## Soluble intracellular proteome of Pyrenophora tritici-repentis isolate PtrDW5 mycelium (rows 1–271 of 1356)

Pyrenophora tritici-repentis is a necrotrophic fungus that causes tan spot, a leaf-spotting disease of wheat. Mycelium of the race 5 North American isolate PtrDW5 was grown for three days in minimal liquid medium, freeze-dried and ground, and proteins were extracted in a mild Tris buffer. The proteins were split into fractions by isoelectric focusing before tryptic digestion and LC-MS/MS. Peptides were matched to predicted proteins of the race 1 reference isolate Pt-1C-BFP.

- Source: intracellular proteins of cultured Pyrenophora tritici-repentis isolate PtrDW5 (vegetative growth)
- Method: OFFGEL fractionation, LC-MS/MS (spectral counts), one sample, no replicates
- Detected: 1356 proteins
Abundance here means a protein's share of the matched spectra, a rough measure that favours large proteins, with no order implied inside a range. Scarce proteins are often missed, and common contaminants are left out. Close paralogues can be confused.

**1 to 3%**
- PTRT_00836 Pyrenophora tritici-repentis phosphoglycerate kinase (418 aa)
- PTRT_02097 Pyrenophora tritici-repentis major allergen Asp f 2 precursor (303 aa)
- PTRT_03700 Pyrenophora tritici-repentis glyceraldehyde-3-phosphate dehydrogenase (338 aa)
- PTRT_04252 Pyrenophora tritici-repentis conserved hypothetical protein (298 aa)
- PTRT_05321 Pyrenophora tritici-repentis peroxiredoxin-2D (168 aa)

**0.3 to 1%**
- PTRT_00211 Pyrenophora tritici-repentis 60S ribosomal protein L4-A (372 aa)
- PTRT_00298 Pyrenophora tritici-repentis elongation factor 1-alpha (458 aa)
- PTRT_00335 Pyrenophora tritici-repentis hypothetical protein (90 aa)
- PTRT_00782 Pyrenophora tritici-repentis ATP-citrate synthase (ATP-citrate (pro-S-)-lyase) (487 aa)
- PTRT_00783 Pyrenophora tritici-repentis ATP-citrate synthase (ATP-citrate (pro-S-)-lyase) (659 aa)
- PTRT_01280 Pyrenophora tritici-repentis malate dehydrogenase (331 aa)
- PTRT_01689 Pyrenophora tritici-repentis WD repeat containing protein 51A (317 aa)
- PTRT_01775 Pyrenophora tritici-repentis catalase B precursor (708 aa)
- PTRT_01915 Pyrenophora tritici-repentis acetyl-CoA carboxylase (2280 aa)
- PTRT_01965 Pyrenophora tritici-repentis RNP domain containing protein (469 aa)
- PTRT_02275 Pyrenophora tritici-repentis 6-phosphogluconate dehydrogenase 1 (494 aa)
- PTRT_02664 Pyrenophora tritici-repentis heat shock 70 kDa protein (648 aa)
- PTRT_02789 Pyrenophora tritici-repentis enolase (440 aa)
- PTRT_02977 Pyrenophora tritici-repentis 30 kDa heat shock protein (197 aa)
- PTRT_03081 Pyrenophora tritici-repentis aspartate aminotransferase (456 aa)
- PTRT_03365 Pyrenophora tritici-repentis aconitate hydratase, mitochondrial precursor (900 aa)
- PTRT_03485 Pyrenophora tritici-repentis aldo-keto reductase family 1 member C13 (298 aa)
- PTRT_03703 Pyrenophora tritici-repentis 1,4-alpha-glucan-branching enzyme (698 aa)
- PTRT_04243 Pyrenophora tritici-repentis 2OG-Fe(II) oxygenase (323 aa)
- PTRT_04244 Pyrenophora tritici-repentis lovastatin nonaketide synthase (3876 aa)
- PTRT_04270 Pyrenophora tritici-repentis 5-methyltetrahydropteroyltriglutamate-homocysteine methyltransferase (767 aa)
- PTRT_04629 Pyrenophora tritici-repentis UDP-N-acetylglucosamine pyrophosphorylase (494 aa)
- PTRT_04667 Pyrenophora tritici-repentis rubredoxin-NAD(+) reductase (549 aa)
- PTRT_04924 Pyrenophora tritici-repentis elongation factor 2 (832 aa)
- PTRT_05017 Pyrenophora tritici-repentis predicted protein (1368 aa)
- PTRT_05025 Pyrenophora tritici-repentis elongation factor 3 (1065 aa)
- PTRT_05130 Pyrenophora tritici-repentis malate dehydrogenase, mitochondrial precursor (340 aa)
- PTRT_05457 Pyrenophora tritici-repentis transketolase (685 aa)
- PTRT_05523 Pyrenophora tritici-repentis transcription factor RfeF (644 aa)
- PTRT_05755 Pyrenophora tritici-repentis triosephosphate isomerase (249 aa)
- PTRT_05837 Pyrenophora tritici-repentis cell division cycle protein 48 (819 aa)
- PTRT_06083 Pyrenophora tritici-repentis aspartate aminotransferase, mitochondrial precursor (432 aa)
- PTRT_06151 Pyrenophora tritici-repentis hypothetical protein (1263 aa)
- PTRT_06202 Pyrenophora tritici-repentis linoleate diol synthase (Linoleate (8R)-dioxygenase) (1124 aa)
- PTRT_06366 Pyrenophora tritici-repentis protein disulfide-isomerase (525 aa)
- PTRT_06604 Pyrenophora tritici-repentis heat shock 70 kDa protein C precursor (656 aa)
- PTRT_06616 Pyrenophora tritici-repentis conserved hypothetical protein (1498 aa)
- PTRT_06682 Pyrenophora tritici-repentis ser/Thr protein phosphatase family protein (711 aa)
- PTRT_06898 Pyrenophora tritici-repentis superoxide dismutase, mitochondrial precursor (250 aa)
- PTRT_07186 Pyrenophora tritici-repentis NTF2 and RRM domain containing protein (528 aa)
- PTRT_07264 Pyrenophora tritici-repentis peroxiredoxin-6 (228 aa)
- PTRT_07391 Pyrenophora tritici-repentis heat shock protein 90 (703 aa)
- PTRT_07854 Pyrenophora tritici-repentis heat shock protein SSB (578 aa)
- PTRT_07960 Pyrenophora tritici-repentis acetyl-CoA acetyltransferase IB (399 aa)
- PTRT_07978 Pyrenophora tritici-repentis inorganic pyrophosphatase (289 aa)
- PTRT_08145 Pyrenophora tritici-repentis 6-phosphofructokinase (786 aa)
- PTRT_08254 Pyrenophora tritici-repentis fatty acid synthase subunit alpha reductase (1823 aa)
- PTRT_08255 Pyrenophora tritici-repentis fatty acid synthase subunit beta dehydratase (2071 aa)
- PTRT_08566 Pyrenophora tritici-repentis phosphoglucomutase (555 aa)
- PTRT_08791 Pyrenophora tritici-repentis clathrin heavy chain (1686 aa)
- PTRT_08792 Pyrenophora tritici-repentis pyruvate carboxylase (1197 aa)
- PTRT_08947 Pyrenophora tritici-repentis alcohol dehydrogenase 1 (385 aa)
- PTRT_09018 Pyrenophora tritici-repentis HAD-superfamily hydrolase (249 aa)
- PTRT_09274 Pyrenophora tritici-repentis RNP domain containing protein (380 aa)
- PTRT_09343 Pyrenophora tritici-repentis peroxidase/catalase (761 aa)
- PTRT_10125 Pyrenophora tritici-repentis UTP-glucose-1-phosphate uridylyltransferase (493 aa)
- PTRT_10858 Pyrenophora tritici-repentis sorbose reductase SOU1 (266 aa)
- PTRT_10905 Pyrenophora tritici-repentis aflatoxin B1 aldehyde reductase member 2 (317 aa)
- PTRT_11037 Pyrenophora tritici-repentis conserved hypothetical protein (223 aa)
- PTRT_11145 Pyrenophora tritici-repentis peptidyl-prolyl cis-trans isomerase (172 aa)
- PTRT_11154 Pyrenophora tritici-repentis mannitol-1-phosphate 5-dehydrogenase (390 aa)
- PTRT_11458 Pyrenophora tritici-repentis hypothetical protein (884 aa)

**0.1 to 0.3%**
- PTRT_00062 Pyrenophora tritici-repentis 40S ribosomal protein S3-2 (267 aa)
- PTRT_00087 Pyrenophora tritici-repentis 40S ribosomal protein S12 (152 aa)
- PTRT_00167 Pyrenophora tritici-repentis hypothetical protein (1241 aa)
- PTRT_00224 Pyrenophora tritici-repentis beta-glucosidase 2 precursor (720 aa)
- PTRT_00226 Pyrenophora tritici-repentis predicted protein (347 aa)
- PTRT_00264 Pyrenophora tritici-repentis dienelactone hydrolase family protein (245 aa)
- PTRT_00277 Pyrenophora tritici-repentis Poly(rC)-binding protein 4 (365 aa)
- PTRT_00320 Pyrenophora tritici-repentis nitroreductase family protein (206 aa)
- PTRT_00324 Pyrenophora tritici-repentis superoxide dismutase (155 aa)
- PTRT_00325 Pyrenophora tritici-repentis transaldolase (325 aa)
- PTRT_00499 Pyrenophora tritici-repentis aldo/keto reductase (308 aa)
- PTRT_00535 Pyrenophora tritici-repentis GTP-dependent nucleic acid-binding protein engD (394 aa)
- PTRT_00616 Pyrenophora tritici-repentis acyl-CoA dehydrogenase family member 11 (478 aa)
- PTRT_00629 Pyrenophora tritici-repentis 26S protease regulatory subunit 6B (465 aa)
- PTRT_00656 Pyrenophora tritici-repentis vacuolar ATP synthase subunit C (394 aa)
- PTRT_00691 Pyrenophora tritici-repentis hypothetical protein (614 aa)
- PTRT_00824 Pyrenophora tritici-repentis ubiquitin-conjugating enzyme E2 variant 2 (140 aa)
- PTRT_00859 Pyrenophora tritici-repentis cell wall biogenesis protein phosphatase Ssd1 (1362 aa)
- PTRT_00879 Pyrenophora tritici-repentis adenosylhomocysteinase A (450 aa)
- PTRT_01000 Pyrenophora tritici-repentis 40S ribosomal protein S3aE-A (256 aa)
- PTRT_01004 Pyrenophora tritici-repentis nucleosome assembly protein (401 aa)
- PTRT_01069 Pyrenophora tritici-repentis saccharopine dehydrogenase (481 aa)
- PTRT_01211 Pyrenophora tritici-repentis phosphoribosylamine-glycine ligase (432 aa)
- PTRT_01287 Pyrenophora tritici-repentis transcriptional repressor rco-1 (594 aa)
- PTRT_01347 Pyrenophora tritici-repentis isocitrate dehydrogenase, mitochondrial precursor (417 aa)
- PTRT_01350 Pyrenophora tritici-repentis proteasome subunit alpha type-6 (255 aa)
- PTRT_01378 Pyrenophora tritici-repentis short chain dehydrogenase/reductase (339 aa)
- PTRT_01434 Pyrenophora tritici-repentis ketol-acid reductoisomerase, mitochondrial precursor (365 aa)
- PTRT_01447 Pyrenophora tritici-repentis 2-oxoglutarate dehydrogenase E1 component, mitochondrial precursor (1044 aa)
- PTRT_01449 Pyrenophora tritici-repentis polyadenylate-binding protein (705 aa)
- PTRT_01677 Pyrenophora tritici-repentis FAD dependent oxidoreductase (549 aa)
- PTRT_01734 Pyrenophora tritici-repentis glutamine synthetase (384 aa)
- PTRT_01756 Pyrenophora tritici-repentis curved DNA-binding protein (414 aa)
- PTRT_01819 Pyrenophora tritici-repentis subtilase-type proteinase psp3 precursor (506 aa)
- PTRT_01968 Pyrenophora tritici-repentis conserved hypothetical protein (210 aa)
- PTRT_02074 Pyrenophora tritici-repentis allantoicase (345 aa)
- PTRT_02254 Pyrenophora tritici-repentis 60S ribosomal protein L19 (1224 aa)
- PTRT_02259 Pyrenophora tritici-repentis S-(hydroxymethyl)glutathione dehydrogenase (414 aa)
- PTRT_02286 Pyrenophora tritici-repentis imidazole glycerol phosphate synthase hisHF (410 aa)
- PTRT_02372 Pyrenophora tritici-repentis isochorismatase hydrolase (285 aa)
- PTRT_02385 Pyrenophora tritici-repentis conserved hypothetical protein (2206 aa)
- PTRT_02505 Pyrenophora tritici-repentis conserved hypothetical protein (808 aa)
- PTRT_02526 Pyrenophora tritici-repentis peptidyl-prolyl cis-trans isomerase D (375 aa)
- PTRT_02546 Pyrenophora tritici-repentis T-complex protein 1 subunit gamma (549 aa)
- PTRT_02689 Pyrenophora tritici-repentis C-1-tetrahydrofolate synthase (664 aa)
- PTRT_02712 Pyrenophora tritici-repentis eukaryotic translation initiation factor 3 subunit B (742 aa)
- PTRT_02716 Pyrenophora tritici-repentis 26S protease regulatory subunit S10B (394 aa)
- PTRT_02777 Pyrenophora tritici-repentis T-complex protein 1 subunit beta (529 aa)
- PTRT_02890 Pyrenophora tritici-repentis FK506-binding protein 1 (112 aa)
- PTRT_02930 Pyrenophora tritici-repentis oxidoreductase domain containing protein (401 aa)
- PTRT_02942 Pyrenophora tritici-repentis ATP-dependent RNA helicase DED1 (687 aa)
- PTRT_02943 Pyrenophora tritici-repentis peptidyl-prolyl cis-trans isomerase B precursor (209 aa)
- PTRT_03029 Pyrenophora tritici-repentis 40S ribosomal protein S17 (148 aa)
- PTRT_03220 Pyrenophora tritici-repentis T-complex protein 1 subunit eta (560 aa)
- PTRT_03260 Pyrenophora tritici-repentis hypothetical protein (197 aa)
- PTRT_03339 Pyrenophora tritici-repentis 26S protease regulatory subunit 6B (422 aa)
- PTRT_03359 Pyrenophora tritici-repentis conserved hypothetical protein (714 aa)
- PTRT_03375 Pyrenophora tritici-repentis pyruvate decarboxylase (577 aa)
- PTRT_03420 Pyrenophora tritici-repentis formate dehydrogenase (364 aa)
- PTRT_03535 Pyrenophora tritici-repentis DNA repair protein RAD23-like protein (383 aa)
- PTRT_03556 Pyrenophora tritici-repentis 40S ribosomal protein S7 (210 aa)
- PTRT_03628 Pyrenophora tritici-repentis citrate synthase, mitochondrial precursor (468 aa)
- PTRT_03673 Pyrenophora tritici-repentis conserved hypothetical protein (457 aa)
- PTRT_03835 Pyrenophora tritici-repentis guanylate kinase (207 aa)
- PTRT_03984 Pyrenophora tritici-repentis bifunctional purine biosynthesis protein ADE16 (594 aa)
- PTRT_03987 Pyrenophora tritici-repentis glutamate synthase precursor (2134 aa)
- PTRT_03989 Pyrenophora tritici-repentis adenylate kinase isoenzyme 2, mitochondrial (267 aa)
- PTRT_04019 Pyrenophora tritici-repentis 26S proteasome regulatory subunit rpn-8 (362 aa)
- PTRT_04096 Pyrenophora tritici-repentis diphosphomevalonate decarboxylase (399 aa)
- PTRT_04187 Pyrenophora tritici-repentis aldo/keto reductase (362 aa)
- PTRT_04242 Pyrenophora tritici-repentis conserved hypothetical protein (411 aa)
- PTRT_04254 Pyrenophora tritici-repentis FAD binding domain containing protein (541 aa)
- PTRT_04632 Pyrenophora tritici-repentis conserved hypothetical protein (405 aa)
- PTRT_04732 Pyrenophora tritici-repentis conserved hypothetical protein (115 aa)
- PTRT_04735 Pyrenophora tritici-repentis GTP-binding nuclear protein GSP1/Ran (215 aa)
- PTRT_04758 Pyrenophora tritici-repentis mRNA binding post-transcriptional regulator (Csx1) (491 aa)
- PTRT_04860 Pyrenophora tritici-repentis isocitrate dehydrogenase subunit 2, mitochondrial precursor (385 aa)
- PTRT_04936 Pyrenophora tritici-repentis dihydrolipoamide acetyltransferase component of pyruvate dehydrogenase (494 aa)
- PTRT_05047 Pyrenophora tritici-repentis saccharopine dehydrogenase (388 aa)
- PTRT_05082 Pyrenophora tritici-repentis eukaryotic translation initiation factor 5A (163 aa)
- PTRT_05121 Pyrenophora tritici-repentis glutaminyl-tRNA synthetase (679 aa)
- PTRT_05182 Pyrenophora tritici-repentis 3-ketoacyl-CoA thiolase 1 (417 aa)
- PTRT_05205 Pyrenophora tritici-repentis glycogen phosphorylase 1 (886 aa)
- PTRT_05380 Pyrenophora tritici-repentis nascent polypeptide-associated complex subunit beta (162 aa)
- PTRT_05418 Pyrenophora tritici-repentis isoflavone reductase family protein (296 aa)
- PTRT_05539 Pyrenophora tritici-repentis conserved hypothetical protein (942 aa)
- PTRT_05566 Pyrenophora tritici-repentis translation initiation factor eIF4B (528 aa)
- PTRT_05577 Pyrenophora tritici-repentis 40S ribosomal protein S6-B (240 aa)
- PTRT_05583 Pyrenophora tritici-repentis conserved hypothetical protein (151 aa)
- PTRT_05676 Pyrenophora tritici-repentis fumarate hydratase, mitochondrial precursor (532 aa)
- PTRT_05697 Pyrenophora tritici-repentis conserved hypothetical protein (210 aa)
- PTRT_05719 Pyrenophora tritici-repentis proteasome subunit alpha type-2 (280 aa)
- PTRT_05885 Pyrenophora tritici-repentis conserved hypothetical protein (131 aa)
- PTRT_05968 Pyrenophora tritici-repentis protein disulfide-isomerase A4 precursor (364 aa)
- PTRT_06035 Pyrenophora tritici-repentis far upstream element-binding protein 2 (573 aa)
- PTRT_06094 Pyrenophora tritici-repentis vacuolar ATP synthase subunit B (511 aa)
- PTRT_06096 Pyrenophora tritici-repentis leucyl-tRNA synthetase (1163 aa)
- PTRT_06142 Pyrenophora tritici-repentis carbonyl reductase 1 9-reductase (291 aa)
- PTRT_06195 Pyrenophora tritici-repentis 40S ribosomal protein S8-B (203 aa)
- PTRT_06266 Pyrenophora tritici-repentis beta-hexosaminidase precursor (615 aa)
- PTRT_06340 Pyrenophora tritici-repentis SEC14 cytosolic factor (346 aa)
- PTRT_06392 Pyrenophora tritici-repentis bifunctional protein GAL10 (334 aa)
- PTRT_06407 Pyrenophora tritici-repentis serine hydroxymethyltransferase (472 aa)
- PTRT_06560 Pyrenophora tritici-repentis aldehyde reductase 1 (329 aa)
- PTRT_06600 Pyrenophora tritici-repentis NADPH dehydrogenase (435 aa)
- PTRT_06997 Pyrenophora tritici-repentis S-formylglutathione hydrolase (288 aa)
- PTRT_07012 Pyrenophora tritici-repentis 26S proteasome non-ATPase regulatory subunit 12 (496 aa)
- PTRT_07028 Pyrenophora tritici-repentis 40S ribosomal protein S4-B (263 aa)
- PTRT_07112 Pyrenophora tritici-repentis 60S ribosomal protein L21-A (161 aa)
- PTRT_07120 Pyrenophora tritici-repentis aldehyde dehydrogenase (502 aa)
- PTRT_07175 Pyrenophora tritici-repentis glyoxal oxidase (826 aa)
- PTRT_07228 Pyrenophora tritici-repentis 40S ribosomal protein S2 (261 aa)
- PTRT_07353 Pyrenophora tritici-repentis chaperone protein dnaK (571 aa)
- PTRT_07429 Pyrenophora tritici-repentis pyruvate kinase (528 aa)
- PTRT_07447 Pyrenophora tritici-repentis sulfate adenylyltransferase (579 aa)
- PTRT_07482 Pyrenophora tritici-repentis epoxide hydrolase 2 (340 aa)
- PTRT_07632 Pyrenophora tritici-repentis 60S acidic ribosomal protein P0 (316 aa)
- PTRT_07653 Pyrenophora tritici-repentis fumarate reductase (637 aa)
- PTRT_07697 Pyrenophora tritici-repentis 12-oxophytodienoate reductase 1 (409 aa)
- PTRT_07760 Pyrenophora tritici-repentis calcium/calmodulin-dependent protein kinase (403 aa)
- PTRT_07803 Pyrenophora tritici-repentis chaperone protein dnaJ (427 aa)
- PTRT_07832 Pyrenophora tritici-repentis eukaryotic translation initiation factor 3 subunit D (576 aa)
- PTRT_07851 Pyrenophora tritici-repentis protein disulfide-isomerase MPD1 precursor (500 aa)
- PTRT_07976 Pyrenophora tritici-repentis conserved hypothetical protein (169 aa)
- PTRT_08000 Pyrenophora tritici-repentis calreticulin precursor (565 aa)
- PTRT_08079 Pyrenophora tritici-repentis conserved hypothetical protein (811 aa)
- PTRT_08111 Pyrenophora tritici-repentis 60S ribosomal protein L3 (393 aa)
- PTRT_08117 Pyrenophora tritici-repentis 26S protease regulatory subunit 7 (439 aa)
- PTRT_08131 Pyrenophora tritici-repentis 26S protease regulatory subunit 8 (390 aa)
- PTRT_08163 Pyrenophora tritici-repentis hydroxymethylglutaryl-CoA synthase (458 aa)
- PTRT_08189 Pyrenophora tritici-repentis cat eye syndrome critical region protein 5 precursor (495 aa)
- PTRT_08190 Pyrenophora tritici-repentis aldehyde reductase 1 (330 aa)
- PTRT_08192 Pyrenophora tritici-repentis conserved hypothetical protein (954 aa)
- PTRT_08272 Pyrenophora tritici-repentis eukaryotic translation initiation factor 3 subunit C (859 aa)
- PTRT_08314 Pyrenophora tritici-repentis fructose-bisphosphate aldolase (367 aa)
- PTRT_08390 Pyrenophora tritici-repentis conserved hypothetical protein (77 aa)
- PTRT_08408 Pyrenophora tritici-repentis conserved hypothetical protein (86 aa)
- PTRT_08424 Pyrenophora tritici-repentis ubiquitin-conjugating enzyme E2-16 kDa (154 aa)
- PTRT_08457 Pyrenophora tritici-repentis conserved hypothetical protein (1001 aa)
- PTRT_08487 Pyrenophora tritici-repentis RNA-binding protein Vip1 (261 aa)
- PTRT_08513 Pyrenophora tritici-repentis 5-methyltetrahydropteroyltriglutamate-homocysteine methyltransferase (406 aa)
- PTRT_08532 Pyrenophora tritici-repentis 26S protease regulatory subunit 6A (461 aa)
- PTRT_08579 Pyrenophora tritici-repentis bifunctional aspartokinase/homoserine dehydrogenase 1 (372 aa)
- PTRT_08598 Pyrenophora tritici-repentis N-acetylglucosamine-phosphate mutase (553 aa)
- PTRT_08648 Pyrenophora tritici-repentis zuotin (445 aa)
- PTRT_08657 Pyrenophora tritici-repentis choline dehydrogenase (544 aa)
- PTRT_08699 Pyrenophora tritici-repentis alpha-glucosidase (580 aa)
- PTRT_08717 Pyrenophora tritici-repentis proteasome subunit alpha type-3 (291 aa)
- PTRT_08724 Pyrenophora tritici-repentis adenylate kinase isoenzyme 1 (309 aa)
- PTRT_08747 Pyrenophora tritici-repentis glucosamine-fructose-6-phosphate aminotransferase (694 aa)
- PTRT_08883 Pyrenophora tritici-repentis 60S ribosomal protein L6-B (206 aa)
- PTRT_08885 Pyrenophora tritici-repentis quinone oxidoreductase (347 aa)
- PTRT_08903 Pyrenophora tritici-repentis aspartate carbamoyltransferase (1841 aa)
- PTRT_08934 Pyrenophora tritici-repentis conserved hypothetical protein (180 aa)
- PTRT_08958 Pyrenophora tritici-repentis multisynthetase complex auxiliary component p43 (465 aa)
- PTRT_09327 Pyrenophora tritici-repentis conserved hypothetical protein (561 aa)
- PTRT_09344 Pyrenophora tritici-repentis predicted protein (912 aa)
- PTRT_09495 Pyrenophora tritici-repentis conserved hypothetical protein (304 aa)
- PTRT_09868 Pyrenophora tritici-repentis 60S ribosomal protein L5-B (301 aa)
- PTRT_09900 Pyrenophora tritici-repentis S-(hydroxymethyl)glutathione dehydrogenase (380 aa)
- PTRT_09987 Pyrenophora tritici-repentis conserved hypothetical protein (215 aa)
- PTRT_09988 Pyrenophora tritici-repentis conserved hypothetical protein (127 aa)
- PTRT_10065 Pyrenophora tritici-repentis nucleolysin TIA-1 isoform p40 (471 aa)
- PTRT_10107 Pyrenophora tritici-repentis peptidyl-prolyl cis-trans isomerase H (189 aa)
- PTRT_10205 Pyrenophora tritici-repentis 60S ribosomal protein L2 (280 aa)
- PTRT_10217 Pyrenophora tritici-repentis conserved hypothetical protein (392 aa)
- PTRT_10269 Pyrenophora tritici-repentis inosine-5'-monophosphate dehydrogenase IMD2 (546 aa)
- PTRT_10346 Pyrenophora tritici-repentis adenosine kinase (357 aa)
- PTRT_10549 Pyrenophora tritici-repentis chaperone protein dnaK (1014 aa)
- PTRT_10669 Pyrenophora tritici-repentis adenine phosphoribosyltransferase (251 aa)
- PTRT_10878 Pyrenophora tritici-repentis vacuolar ATP synthase catalytic subunit A (608 aa)
- PTRT_11008 Pyrenophora tritici-repentis glycogen synthase (706 aa)
- PTRT_11142 Pyrenophora tritici-repentis cystathionine beta-synthase (521 aa)
- PTRT_11174 Pyrenophora tritici-repentis thimet oligopeptidase (725 aa)
- PTRT_11238 Pyrenophora tritici-repentis glucose-6-phosphate isomerase (552 aa)
- PTRT_11299 Pyrenophora tritici-repentis peroxisomal multifunctional enzyme type 2 (904 aa)
- PTRT_11407 Pyrenophora tritici-repentis aldose reductase (299 aa)
- PTRT_11542 Pyrenophora tritici-repentis WD repeat containing protein 2 (608 aa)
- PTRT_11626 Pyrenophora tritici-repentis conserved hypothetical protein (510 aa)
- PTRT_11634 Pyrenophora tritici-repentis conserved hypothetical protein (204 aa)
- PTRT_11661 Pyrenophora tritici-repentis conserved hypothetical protein (177 aa)
- PTRT_11856 Pyrenophora tritici-repentis conserved hypothetical protein (341 aa)

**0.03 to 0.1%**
- PTRT_00133 Pyrenophora tritici-repentis glycogenin-2 (623 aa)
- PTRT_00278 Pyrenophora tritici-repentis S-(hydroxymethyl)glutathione dehydrogenase (358 aa)
- PTRT_00754 Pyrenophora tritici-repentis eukaryotic translation initiation factor 3 subunit 3 (367 aa)
- PTRT_01478 Pyrenophora tritici-repentis mannose-1-phosphate guanyltransferase 2 (426 aa)
- PTRT_02686 Pyrenophora tritici-repentis eukaryotic translation initiation factor 3 subunit I (337 aa)
- PTRT_02840 Pyrenophora tritici-repentis isocitrate dehydrogenase subunit 1, mitochondrial precursor (385 aa)
- PTRT_03724 Pyrenophora tritici-repentis phosphoserine aminotransferase (417 aa)
- PTRT_04249 Pyrenophora tritici-repentis oxidoreductase domain containing protein (408 aa)
- PTRT_04392 Pyrenophora tritici-repentis 2-succinylbenzoate-CoA ligase (515 aa)
- PTRT_04857 Pyrenophora tritici-repentis glycolipid transfer protein HET-C2 (215 aa)
- PTRT_05374 Pyrenophora tritici-repentis dienelactone hydrolase family protein (257 aa)
- PTRT_07151 Pyrenophora tritici-repentis eukaryotic translation initiation factor 3 110 kDa subunit (1092 aa)
- PTRT_07431 Pyrenophora tritici-repentis 26S proteasome regulatory subunit rpn2 (1112 aa)
- PTRT_08029 Pyrenophora tritici-repentis ribulose-phosphate 3-epimerase (253 aa)
- PTRT_08118 Pyrenophora tritici-repentis T-complex protein 1 subunit delta (532 aa)
- PTRT_08231 Pyrenophora tritici-repentis 40S ribosomal protein S14 (149 aa)
- PTRT_08590 Pyrenophora tritici-repentis ATP-dependent RNA helicase dbp2 (574 aa)
- PTRT_08879 Pyrenophora tritici-repentis T-complex protein 1 subunit alpha (571 aa)
- PTRT_10123 Pyrenophora tritici-repentis heat shock protein STI1 (577 aa)
- PTRT_10267 Pyrenophora tritici-repentis conserved hypothetical protein (341 aa)
- PTRT_10467 Pyrenophora tritici-repentis 3-isopropylmalate dehydrogenase (366 aa)
- PTRT_10879 Pyrenophora tritici-repentis dynamin-2 (695 aa)

Among the most abundant proteins are central carbon metabolism enzymes, including glyceraldehyde-3-phosphate dehydrogenase, phosphoglycerate kinase, enolase and triosephosphate isomerase, together with translation elongation factors and heat shock chaperones, though the top-ranked protein is a conserved hypothetical protein. Antioxidant enzymes rank high: peroxiredoxins, catalases and mitochondrial superoxide dismutase, as does mannitol-1-phosphate 5-dehydrogenase of the fungal mannitol pathway. Values are each protein's share of the sample's spectral counts, not absolute amounts, and come from a single culture. Because extraction used a buffer without detergent, membrane proteins are likely under-represented, and proteins specific to this isolate that are absent from the reference annotation could not be identified.